Title: rps11 Small ribosomal subunit protein uS11c, Arabidopsis thaliana

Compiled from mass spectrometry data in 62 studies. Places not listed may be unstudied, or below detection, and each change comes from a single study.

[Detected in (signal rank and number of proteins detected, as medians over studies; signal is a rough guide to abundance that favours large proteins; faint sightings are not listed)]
shoot: rank 460 of 4100 (4 studies, 300 to 1100)
rosette: rank 400 of 2500 (5 studies, 200 to 650)
whole plant: rank 650 of 4600 (5 studies, 280 to 1100)
leaf: rank 590 of 2600 (13 studies, middle half 480 to 790)
seedling (Arabidopsis thaliana with Actinacidiphila bryophytorum): rank 570 of 2400 (1 study)
seedling: rank 740 of 3900 (16 studies, middle half 590 to 1100)
seedling (Arabidopsis thaliana with Actinacidiphila cocklensis): rank 600 of 2400 (1 study)
mature pollen: rank 1100 of 3700 (1 study)
seed: rank 1800 of 4600 (2 studies, 950 to 2700)
leaf epidermis: rank 2100 of 3700 (1 study)
leaf epidermis (Arabidopsis thaliana with Fusarium graminearum): rank 2400 of 3600 (1 study)

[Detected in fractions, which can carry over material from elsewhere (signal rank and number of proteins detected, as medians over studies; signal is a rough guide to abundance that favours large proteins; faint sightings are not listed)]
leaf, cell wall: rank 120 of 2300 (1 study)
leaf, membranes: rank 250 of 2600 (1 study)
leaf, thylakoid BN-PAGE band 1: rank 110 of 460 (1 study)
leaf, thylakoid membranes: rank 210 of 1100 (3 studies, 120 to 280)
chloroplasts: rank 600 of 3700 (1 study)
leaf nuclei, nuclear extract: rank 400 of 1600 (1 study)
shoot, thylakoids: rank 520 of 2600 (1 study)
seed, polysomes: rank 910 of 5300 (1 study)
seed, monosomes: rank 1000 of 6300 (1 study)
inflorescence, nuclei-enriched extract: rank 940 of 3200 (1 study)

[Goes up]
seeds of Arabidopsis thaliana accession Col-0 | imbibed (48 h) vs after-ripened seeds, monosomal fraction | 7.9x (n=3)
seeds of Arabidopsis thaliana accession Col-0 | imbibed (48 h) vs freshly harvested seeds, polysomal fraction | 3.3x (n=3)
seedlings of Arabidopsis thaliana Col-0 | clpc1 mutant vs wild type | 1.8x (n=3)
Arabidopsis thaliana cell suspension cultures | light-grown vs dark-grown | 2.3x (n=4)

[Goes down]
rosette leaves of hydroponically grown Arabidopsis thaliana Col-0 plants | simultaneous copper and iron deficiency vs control | 2.2x (n=4)
leaves of 28-day-old Arabidopsis thaliana plants | pNHP2 line vs wild type | 1.9x (n=3)
seeds of Arabidopsis thaliana accession Cvi-0 vs seeds of Arabidopsis thaliana accession Col-0 | Cvi-0 vs Col-0, imbibed seeds, monosomal fraction | 34x (n=3)
seeds of Arabidopsis thaliana accession Cvi-0 vs seeds of Arabidopsis thaliana accession Col-0 | Cvi-0 vs Col-0, imbibed seeds, polysomal fraction | 5.3x (n=3)
3-day-old Arabidopsis thaliana seedlings | bpg2-2 mutant vs wild type | 4.1x (n=3)
3-day-old Arabidopsis thaliana seedlings | heterozygous uS10c deletion vs wild type | 1.6x (n=3)
3-day-old Arabidopsis thaliana seedlings | bpg2 mutant with heterozygous uS10c deletion vs wild type | 6.8x (n=3)
seedlings of Arabidopsis thaliana Col-0 | 150 mM NaCl for 2 days vs untreated, in Col-0 | 3x (n=3)
seedlings of Arabidopsis thaliana bes1-D mutant | 150 mM NaCl for 2 days vs untreated, in bes1-D | 2.4x (n=3)
6-day-old Arabidopsis thaliana Col-0 seedlings | lincomycin vs untreated, in Col-0 | quantified only in Col-0 control (n=3)
6-day-old Arabidopsis thaliana gun1-102 mutant seedlings | lincomycin vs untreated, in gun1-102 mutant | quantified only in gun1 control (n=3)
whole Arabidopsis thaliana plants | var1-1 mutant vs wild type, under cold stress at 12 °C | 2.6x (n=3)
Arabidopsis thaliana Col-0 plants | nitrogen starvation vs control with nitrogen | 3.2x (n=4)
Arabidopsis thaliana plants | nitrogen starvation vs control with nitrogen, in atg5 knockout | 8.1x (n=4)
Arabidopsis thaliana plants | nitrogen starvation vs control with nitrogen, in atg7 knockout | 8.2x (n=4)
Arabidopsis thaliana plants | nitrogen starvation vs control with nitrogen, in atg8 nine-gene mutant | 6.1x (n=4)

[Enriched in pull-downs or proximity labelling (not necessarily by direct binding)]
anti-GFP pull-downs from leaves of adult Arabidopsis thaliana plants inoculated with Pseudomonas syringae pv. tomato DC3000 hrcC- | YFP-RH3 pull-down vs untransformed control, Pst DC3000 hrcC- inoculated | 10x (n=3)
anti-GFP pull-downs from leaves of adult Arabidopsis thaliana plants inoculated with Pseudomonas syringae pv. tomato DC3000 (HopZ1a) | YFP-RH3 pull-down vs untransformed control, Pst DC3000 (HopZ1a) inoculated | 5.9x (n=3)
anti-GFP pull-downs from 4-day-old Arabidopsis thaliana seedlings | TPLATE-GFP pull-down vs Col-0 control | 5.9x (n=3)
anti-GFP pull-downs from 5-day-old Arabidopsis thaliana seedlings | TML-GFP pull-down vs Col-0 control pull-down | 2.6x (n=3)
anti-GFP pull-downs from 5-day-old Arabidopsis thaliana seedlings | TML-AP-2μ-linker-GFP pull-down vs Col-0 control pull-down | 4.3x (n=3)
streptavidin pull-downs of biotinylated proteins from Arabidopsis thaliana seedlings expressing TurboID | ERC1-TurboID pull-down vs TurboID alone | 3.6x (n=3)